**Proteome of human KRAS-mutant lung, colorectal and pancreatic cancer cell lines (1 to 254 of 6605)**

Whole-cell lysates were profiled from nine cultured human cancer cell lines that carry activating KRAS mutations: three lung adenocarcinoma lines (H1792, H23, H2030), three pancreatic lines (DAN-G, CAPAN-1, MIA PaCa-2) and three colorectal lines (H747, LIM2099, SW620). The lines were grown in the same serum-containing medium as the fibroblast lines they were compared with. The values pool several distinct cell lines, so they describe a typical KRAS-mutant carcinoma cell rather than any single line.

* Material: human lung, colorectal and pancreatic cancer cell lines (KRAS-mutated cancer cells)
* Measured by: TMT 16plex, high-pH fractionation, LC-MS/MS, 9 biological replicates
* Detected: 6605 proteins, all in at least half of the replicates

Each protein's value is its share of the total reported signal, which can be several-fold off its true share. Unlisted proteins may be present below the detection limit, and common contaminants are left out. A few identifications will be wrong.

Neuroblast differentiation-associated protein AHNAK (AHNAK) [Q09666]: 0.98%; Glyceraldehyde-3-phosphate dehydrogenase (GAPDH) [P04406]: 0.5%; 60 kDa heat shock protein, mitochondrial (HSPD1) [P10809]: 0.46%; Pyruvate kinase PKM (PKM) [P14618]: 0.4%; DNA-dependent protein kinase catalytic subunit (PRKDC) [P78527]: 0.39%; Alpha-enolase (ENO1) [P06733]: 0.38%; Myosin-9 (MYH9) [P35579]: 0.38%; Elongation factor 2 (EEF2) [P13639]: 0.36%; Cytoplasmic dynein 1 heavy chain 1 (DYNC1H1) [Q14204]: 0.34%.
Keratin, type II cytoskeletal 8 (KRT8) [P05787]: 0.34%; Heat shock cognate 71 kDa protein (HSPA8) [P11142]: 0.32%; Leucine-rich PPR motif-containing protein, mitochondrial (LRPPRC) [P42704]: 0.3%; Spectrin alpha chain, non-erythrocytic 1 (SPTAN1) [Q13813]: 0.3%; Fatty acid synthase (FASN) [P49327]: 0.26%; Vimentin (VIM) [P08670]: 0.24%; Myoferlin (MYOF) [Q9NZM1]: 0.22%; Clathrin heavy chain 1 (CLTC) [Q00610]: 0.22%; Keratin, type I cytoskeletal 18 (KRT18) [P05783]: 0.22%.
Prelamin-A/C (LMNA) [P02545]: 0.22%; Nucleolin (NCL) [P19338]: 0.22%; Stalled ribosome sensor GCN1 (GCN1) [Q92616]: 0.21%; Endoplasmic reticulum chaperone BiP (HSPA5) [P11021]: 0.2%; U5 small nuclear ribonucleoprotein 200 kDa helicase (SNRNP200) [O75643]: 0.2%; Transitional endoplasmic reticulum ATPase (VCP) [P55072]: 0.2%; Endoplasmin (HSP90B1) [P14625]: 0.2%; Talin-1 (TLN1) [Q9Y490]: 0.19%; Annexin A2 (ANXA2) [P07355]: 0.19%.
Ras GTPase-activating-like protein IQGAP1 (IQGAP1) [P46940]: 0.19%; Vinculin (VCL) [P18206]: 0.19%; Peptidyl-prolyl cis-trans isomerase A (PPIA) [P62937]: 0.19%; Stress-induced-phosphoprotein 1 (STIP1) [P31948]: 0.18%; Alpha-actinin-4 (ACTN4) [O43707]: 0.18%; L-lactate dehydrogenase B chain (LDHB) [P07195]: 0.18%; T-complex protein 1 subunit epsilon (CCT5) [P48643]: 0.18%; Stress-70 protein, mitochondrial (HSPA9) [P38646]: 0.18%; Protein disulfide-isomerase A4 (PDIA4) [P13667]: 0.17%.
Kinectin (KTN1) [Q86UP2]: 0.17%; Pre-mRNA-processing-splicing factor 8 (PRPF8) [Q6P2Q9]: 0.17%; Protein disulfide-isomerase (P4HB) [P07237]: 0.17%; Heterogeneous nuclear ribonucleoprotein K (HNRNPK) [P61978]: 0.17%; C-1-tetrahydrofolate synthase, cytoplasmic (MTHFD1) [P11586]: 0.17%; Triosephosphate isomerase (TPI1) [P60174]: 0.17%; Nucleophosmin (NPM1) [P06748]: 0.16%; ATP synthase F(1) complex subunit alpha, mitochondrial (ATP5F1A) [P25705]: 0.16%; Proliferation marker protein Ki-67 (MKI67) [P46013]: 0.16%.
Nuclear mitotic apparatus protein 1 (NUMA1) [Q14980]: 0.16%; T-complex protein 1 subunit theta (CCT8) [P50990]: 0.16%; Cytoskeleton-associated protein 5 (CKAP5) [Q14008]: 0.16%; Spectrin beta chain, non-erythrocytic 1 (SPTBN1) [Q01082]: 0.16%; L-lactate dehydrogenase A chain (LDHA) [P00338]: 0.16%; ATP synthase F(1) complex subunit beta, mitochondrial (ATP5F1B) [P06576]: 0.15%; X-ray repair cross-complementing protein 6 (XRCC6) [P12956]: 0.15%; Annexin A1 (ANXA1) [P04083]: 0.15%; Heat shock protein HSP 90-alpha (HSP90AA1) [P07900]: 0.15%.
Fructose-bisphosphate aldolase A (ALDOA) [P04075]: 0.15%; Phosphoglycerate kinase 1 (PGK1) [P00558]: 0.15%; Poly [ADP-ribose] polymerase 1 (PARP1) [P09874]: 0.15%; Adenosylhomocysteinase (AHCY) [P23526]: 0.15%; T-complex protein 1 subunit beta (CCT2) [P78371]: 0.14%; ATP-citrate synthase (ACLY) [P53396]: 0.14%; Microtubule-associated protein 4 (MAP4) [P27816]: 0.14%; X-ray repair cross-complementing protein 5 (XRCC5) [P13010]: 0.14%; T-complex protein 1 subunit zeta (CCT6A) [P40227]: 0.14%.
Heat shock protein 105 kDa (HSPH1) [Q92598]: 0.14%; Elongation factor 1-gamma (EEF1G) [P26641]: 0.14%; T-complex protein 1 subunit alpha (TCP1) [P17987]: 0.14%; Bifunctional glutamate/proline--tRNA ligase (EPRS1) [P07814]: 0.14%; T-complex protein 1 subunit gamma (CCT3) [P49368]: 0.14%; Puromycin-sensitive aminopeptidase (NPEPPS) [P55786]: 0.14%; Heat shock protein HSP 90-beta (HSP90AB1) [P08238]: 0.14%; Microtubule-actin cross-linking factor 1, isoforms 1/2/3/4/5 (MACF1) [Q9UPN3]: 0.14%; Importin-5 (IPO5) [O00410]: 0.13%.
Alanine--tRNA ligase, cytoplasmic (AARS1) [P49588]: 0.13%; Prohibitin 1 (PHB1) [P35232]: 0.13%; Peroxiredoxin-1 (PRDX1) [Q06830]: 0.13%; ATP-dependent RNA helicase A (DHX9) [Q08211]: 0.13%; Malate dehydrogenase, mitochondrial (MDH2) [P40926]: 0.13%; Vigilin (HDLBP) [Q00341]: 0.13%; Transketolase (TKT) [P29401]: 0.13%; Multifunctional protein CAD (CAD) [P27708]: 0.13%; Eukaryotic translation initiation factor 3 subunit A (EIF3A) [Q14152]: 0.12%.
116 kDa U5 small nuclear ribonucleoprotein component (EFTUD2) [Q15029]: 0.12%; Nucleolar RNA helicase 2 (DDX21) [Q9NR30]: 0.12%; Trifunctional enzyme subunit alpha, mitochondrial (HADHA) [P40939]: 0.12%; Transgelin-2 (TAGLN2) [P37802]: 0.12%; Trifunctional purine biosynthetic protein adenosine-3 (GART) [P22102]: 0.12%; DNA topoisomerase 1 (TOP1) [P11387]: 0.12%; Programmed cell death 6-interacting protein (PDCD6IP) [Q8WUM4]: 0.12%; Adenylyl cyclase-associated protein 1 (CAP1) [Q01518]: 0.12%; Glycogen phosphorylase, liver form (PYGL) [P06737]: 0.11%.
Nucleoprotein TPR (TPR) [P12270]: 0.11%; Desmoplakin (DSP) [P15924]: 0.11%; Threonine--tRNA ligase 1, cytoplasmic (TARS1) [P26639]: 0.11%; Small ribosomal subunit protein uS3 (RPS3) [P23396]: 0.11%; Heterogeneous nuclear ribonucleoprotein M (HNRNPM) [P52272]: 0.11%; Ubiquitin-like modifier-activating enzyme 1 (UBA1) [P22314]: 0.11%; Heat shock 70 kDa protein 1B (HSPA1B) [P0DMV9]: 0.11%; Glutathione S-transferase P (GSTP1) [P09211]: 0.11%; Lupus La protein (SSB) [P05455]: 0.11%.
Calreticulin (CALR) [P27797]: 0.11%; Coatomer subunit alpha (COPA) [P53621]: 0.11%; 10 kDa heat shock protein, mitochondrial (HSPE1) [P61604]: 0.11%; Heat shock 70 kDa protein 4 (HSPA4) [P34932]: 0.11%; MICOS complex subunit MIC60 (IMMT) [Q16891]: 0.11%; DNA replication licensing factor MCM4 (MCM4) [P33991]: 0.11%; Eukaryotic translation initiation factor 5B (EIF5B) [O60841]: 0.11%; Thioredoxin (TXN) [P10599]: 0.11%; RNA cytosine C(5)-methyltransferase NSUN2 (NSUN2) [Q08J23]: 0.11%.
Exportin-2 (CSE1L) [P55060]: 0.11%; Eukaryotic translation initiation factor 3 subunit B (EIF3B) [P55884]: 0.1%; Exosome RNA helicase MTR4 (MTREX) [P42285]: 0.1%; Cullin-associated NEDD8-dissociated protein 1 (CAND1) [Q86VP6]: 0.1%; Heterogeneous nuclear ribonucleoprotein H (HNRNPH1) [P31943]: 0.1%; Ezrin (EZR) [P15311]: 0.1%; Sodium/potassium-transporting ATPase subunit alpha-1 (ATP1A1) [P05023]: 0.1%; Lysine--tRNA ligase (KARS1) [Q15046]: 0.1%; Importin subunit beta-1 (KPNB1) [Q14974]: 0.1%.
Protein AHNAK2 (AHNAK2) [Q8IVF2]: 0.1%; Lamin-B2 (LMNB2) [Q03252]: 0.1%; Profilin-1 (PFN1) [P07737]: 0.1%; Transaldolase (TALDO1) [P37837]: 0.099%; Proliferating cell nuclear antigen (PCNA) [P12004]: 0.099%; Small ribosomal subunit protein RACK1 (RACK1) [P63244]: 0.099%; Elongation factor Tu, mitochondrial (TUFM) [P49411]: 0.099%; DNA topoisomerase 2-alpha (TOP2A) [P11388]: 0.099%; Dystonin (DST) [Q03001]: 0.099%.
Heterogeneous nuclear ribonucleoprotein A1 (HNRNPA1) [P09651]: 0.099%; GMP synthase [glutamine-hydrolyzing] (GMPS) [P49915]: 0.099%; Serine/threonine-protein phosphatase 2A 65 kDa regulatory subunit A alpha isoform (PPP2R1A) [P30153]: 0.098%; Large ribosomal subunit protein uL10 (RPLP0) [P05388]: 0.098%; Dolichyl-diphosphooligosaccharide--protein glycosyltransferase subunit 1 (RPN1) [P04843]: 0.098%; Hypoxia up-regulated protein 1 (HYOU1) [Q9Y4L1]: 0.097%; Proteasome adapter and scaffold protein ECM29 (ECPAS) [Q5VYK3]: 0.095%; Transcription intermediary factor 1-beta (TRIM28) [Q13263]: 0.095%; Large ribosomal subunit protein P2 (RPLP2) [P05387]: 0.095%.
Heterogeneous nuclear ribonucleoproteins A2/B1 (HNRNPA2B1) [P22626]: 0.094%; Lamin-B1 (LMNB1) [P20700]: 0.094%; 26S proteasome non-ATPase regulatory subunit 2 (PSMD2) [Q13200]: 0.094%; Histone H1.5 (H1-5) [P16401]: 0.093%; Bifunctional purine biosynthesis protein ATIC (ATIC) [P31939]: 0.092%; Protein-glutamine gamma-glutamyltransferase 2 (TGM2) [P21980]: 0.092%; Exportin-1 (XPO1) [O14980]: 0.092%; DNA replication licensing factor MCM3 (MCM3) [P25205]: 0.092%; Myb-binding protein 1A (MYBBP1A) [Q9BQG0]: 0.092%.
Splicing factor 3B subunit 2 (SF3B2) [Q13435]: 0.091%; Thioredoxin-dependent peroxide reductase, mitochondrial (PRDX3) [P30048]: 0.091%; Small ribosomal subunit protein eS1 (RPS3A) [P61247]: 0.091%; Probable ATP-dependent RNA helicase DDX5 (DDX5) [P17844]: 0.091%; Protein diaphanous homolog 1 (DIAPH1) [O60610]: 0.091%; Splicing factor 3B subunit 1 (SF3B1) [O75533]: 0.09%; Small ribosomal subunit protein uS5 (RPS2) [P15880]: 0.09%; DNA replication licensing factor MCM6 (MCM6) [Q14566]: 0.09%; Tubulin beta chain (TUBB) [P07437]: 0.09%.
14-3-3 protein zeta/delta (YWHAZ) [P63104]: 0.09%; Alpha-actinin-1 (ACTN1) [P12814]: 0.089%; Annexin A5 (ANXA5) [P08758]: 0.089%; T-complex protein 1 subunit delta (CCT4) [P50991]: 0.089%; Serine-threonine kinase receptor-associated protein (STRAP) [Q9Y3F4]: 0.089%; Histone H4 (H4C1) [P62805]: 0.089%; Isoleucine--tRNA ligase, cytoplasmic (IARS1) [P41252]: 0.087%; Eukaryotic translation initiation factor 4 gamma 2 (EIF4G2) [P78344]: 0.087%; Non-selective voltage-gated ion channel VDAC1 (VDAC1) [P21796]: 0.087%.
Prohibitin-2 (PHB2) [Q99623]: 0.086%; Arginine--tRNA ligase, cytoplasmic (RARS1) [P54136]: 0.086%; Glycogen phosphorylase, brain form (PYGB) [P11216]: 0.086%; UDP-glucose:glycoprotein glucosyltransferase 1 (UGGT1) [Q9NYU2]: 0.086%; 26S proteasome non-ATPase regulatory subunit 11 (PSMD11) [O00231]: 0.085%; 26S proteasome regulatory subunit 6A (PSMC3) [P17980]: 0.085%; 26S proteasome regulatory subunit 8 (PSMC5) [P62195]: 0.085%; Large ribosomal subunit protein uL30 (RPL7) [P18124]: 0.085%; Large ribosomal subunit protein uL4 (RPL4) [P36578]: 0.085%.
Coatomer subunit beta (COPB1) [P53618]: 0.084%; Tyrosine--tRNA ligase, cytoplasmic (YARS1) [P54577]: 0.084%; General transcription factor II-I (GTF2I) [P78347]: 0.084%; Large ribosomal subunit protein uL3 (RPL3) [P39023]: 0.084%; Trifunctional enzyme subunit beta, mitochondrial (HADHB) [P55084]: 0.083%; Peroxiredoxin-6 (PRDX6) [P30041]: 0.083%; DNA damage-binding protein 1 (DDB1) [Q16531]: 0.083%; Structural maintenance of chromosomes protein 1A (SMC1A) [Q14683]: 0.083%; Calnexin (CANX) [P27824]: 0.082%.
HEAT repeat-containing protein 1 (HEATR1) [Q9H583]: 0.082%; E3 ubiquitin-protein ligase UBR4 (UBR4) [Q5T4S7]: 0.082%; Large ribosomal subunit protein uL18 (RPL5) [P46777]: 0.082%; Moesin (MSN) [P26038]: 0.082%; Integrin beta-4 (ITGB4) [P16144]: 0.082%; Glycine--tRNA ligase (GARS1) [P41250]: 0.082%; Phenylalanine--tRNA ligase beta subunit (FARSB) [Q9NSD9]: 0.082%; Treacle protein (TCOF1) [Q13428]: 0.082%; Structural maintenance of chromosomes protein 3 (SMC3) [Q9UQE7]: 0.081%.
NAD(P)H dehydrogenase [quinone] 1 (NQO1) [P15559]: 0.081%; Protein SON (SON) [P18583]: 0.081%; RNA cytidine acetyltransferase (NAT10) [Q9H0A0]: 0.081%; Dynamin-like GTPase OPA1, mitochondrial (OPA1) [O60313]: 0.081%; Staphylococcal nuclease domain-containing protein 1 (SND1) [Q7KZF4]: 0.081%; Large ribosomal subunit protein uL23 (RPL23A) [P62750]: 0.08%; Structural maintenance of chromosomes protein 2 (SMC2) [O95347]: 0.08%; RNA-splicing ligase RtcB homolog (RTCB) [Q9Y3I0]: 0.08%; Very long-chain specific acyl-CoA dehydrogenase, mitochondrial (ACADVL) [P49748]: 0.079%.
Acetyl-CoA carboxylase 1 (ACACA) [Q13085]: 0.079%; Rab GDP dissociation inhibitor beta (GDI2) [P50395]: 0.079%; WD repeat-containing protein 1 (WDR1) [O75083]: 0.078%; Small ribosomal subunit protein eS7 (RPS7) [P62081]: 0.078%; E3 SUMO-protein ligase RanBP2 (RANBP2) [P49792]: 0.078%; Large ribosomal subunit protein eL8 (RPL7A) [P62424]: 0.078%; Glucose-6-phosphate isomerase (GPI) [P06744]: 0.077%; Matrin-3 (MATR3) [P43243]: 0.077%; Sarcoplasmic/endoplasmic reticulum calcium ATPase 2 (ATP2A2) [P16615]: 0.077%.
Nicotinamide phosphoribosyltransferase (NAMPT) [P43490]: 0.077%; Nucleolar and coiled-body phosphoprotein 1 (NOLC1) [Q14978]: 0.076%; Inorganic pyrophosphatase (PPA1) [Q15181]: 0.076%; Heterogeneous nuclear ribonucleoprotein R (HNRNPR) [O43390]: 0.076%; Cytosol aminopeptidase (LAP3) [P28838]: 0.076%; Integrin beta-1 (ITGB1) [P05556]: 0.075%; Inosine-5'-monophosphate dehydrogenase 2 (IMPDH2) [P12268]: 0.074%; RuvB-like 1 (RUVBL1) [Q9Y265]: 0.074%; High mobility group protein B1 (HMGB1) [P09429]: 0.074%.
Heterogeneous nuclear ribonucleoprotein F (HNRNPF) [P52597]: 0.074%; Leukotriene A-4 hydrolase (LTA4H) [P09960]: 0.074%; Galectin-1 (LGALS1) [P09382]: 0.074%; Peptidyl-prolyl cis-trans isomerase B (PPIB) [P23284]: 0.073%; Splicing factor, proline- and glutamine-rich (SFPQ) [P23246]: 0.073%; Septin-9 (SEPTIN9) [Q9UHD8]: 0.073%; Heat shock protein 75 kDa, mitochondrial (TRAP1) [Q12931]: 0.073%; Bifunctional phosphoribosylaminoimidazole carboxylase/phosphoribosylaminoimidazole succinocarboxamide synthetase (PAICS) [P22234]: 0.073%; Valine--tRNA ligase (VARS1) [P26640]: 0.073%.
Major vault protein (MVP) [Q14764]: 0.072%; ATP-dependent RNA helicase DHX15 (DHX15) [O43143]: 0.072%; Isoleucine--tRNA ligase, mitochondrial (IARS2) [Q9NSE4]: 0.071%; RNA transcription, translation and transport factor protein (RTRAF) [Q9Y224]: 0.071%; Protein RRP5 homolog (PDCD11) [Q14690]: 0.071%; Structural maintenance of chromosomes protein 4 (SMC4) [Q9NTJ3]: 0.071%; Ubiquitin-conjugating enzyme E2 N (UBE2N) [P61088]: 0.071%; Ubiquitin-ribosomal protein eS31 fusion protein (RPS27A) [P62979]: 0.071%; Nuclear pore complex protein Nup93 (NUP93) [Q8N1F7]: 0.071%.
Cytochrome c (CYCS) [P99999]: 0.071%; Small ribosomal subunit protein uS2 (RPSA) [P08865]: 0.071%; Elongation factor G, mitochondrial (GFM1) [Q96RP9]: 0.071%; DNA replication licensing factor MCM7 (MCM7) [P33993]: 0.07%; Neutral alpha-glucosidase AB (GANAB) [Q14697]: 0.07%; Eukaryotic translation initiation factor 3 subunit I (EIF3I) [Q13347]: 0.07%; Condensin complex subunit 1 (NCAPD2) [Q15021]: 0.07%; Early endosome antigen 1 (EEA1) [Q15075]: 0.069%; Transferrin receptor protein 1 (TFRC) [P02786]: 0.069%.
Leucine-rich repeat-containing protein 59 (LRRC59) [Q96AG4]: 0.069%; Chloride intracellular channel protein 1 (CLIC1) [O00299]: 0.069%; DNA mismatch repair protein Msh6 (MSH6) [P52701]: 0.069%; Small ribosomal subunit protein eS10 (RPS10) [P46783]: 0.069%; DNA repair protein RAD50 (RAD50) [Q92878]: 0.069%; Splicing factor 3B subunit 3 (SF3B3) [Q15393]: 0.069%; Fascin (FSCN1) [Q16658]: 0.069%; Amino acid transporter heavy chain SLC3A2 (SLC3A2) [P08195]: 0.069%; Peptidyl-prolyl cis-trans isomerase FKBP4 (FKBP4) [Q02790]: 0.068%.
Parkinson disease protein 7 (PARK7) [Q99497]: 0.068%; Aspartate--tRNA ligase, cytoplasmic (DARS1) [P14868]: 0.068%.

The top of the list is made up of glycolytic enzymes, chaperones, cytoskeletal proteins and the giant scaffold AHNAK, as expected for cultured cells. The simple-epithelial keratins KRT8 and KRT18 rank high, consistent with carcinoma origin. The proliferation marker MKI67 also sits among the most abundant proteins, reflecting rapidly dividing lines.